# mtgA (Biosynthetic peptidoglycan transglycosylase), Pseudomonas aeruginosa

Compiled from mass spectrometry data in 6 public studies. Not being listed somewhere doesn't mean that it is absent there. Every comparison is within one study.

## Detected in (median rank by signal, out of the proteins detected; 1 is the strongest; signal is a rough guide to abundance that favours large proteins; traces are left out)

  cultured cells (Pseudomonas aeruginosa with Pseudomonas phage WCHPA-P1) | no. 1800 of 3400 (1 study)
  cultured cells (Pseudomonas aeruginosa with Pseudomonas phage phiKZ) | no. 1800 of 2700 (1 study)
  cultured cells | no. 2300 of 3900 (3 studies, 1300 to 2900)

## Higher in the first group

  oxaborole-resistant mutant 5 vs wild type [Pseudomonas aeruginosa cultured in LB medium to early stationary phase]: 1.5× (n=4)
  oxaborole-resistant mutant 7 vs wild type [Pseudomonas aeruginosa cultured in LB medium to early stationary phase]: 1.6× (n=4)
  oxaborole-resistant mutant 10 vs wild type [Pseudomonas aeruginosa cultured in LB medium to early stationary phase]: 1.6× (n=4)
  oxaborole-resistant mutant 11 vs wild type [Pseudomonas aeruginosa cultured in LB medium to early stationary phase]: 1.7× (n=4)
  nutrient-replete growth vs 48 h nitrogen starvation [Pseudomonas aeruginosa UCBPP-PA14 cells in MOPS minimal medium]: 2.5× (n=4)

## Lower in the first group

  hydrogen peroxide (2 h) vs untreated 2 h control [Pseudomonas aeruginosa clinical isolate LESB58 grown in cation-adjusted Mueller-Hinton broth]: 2× (n=4)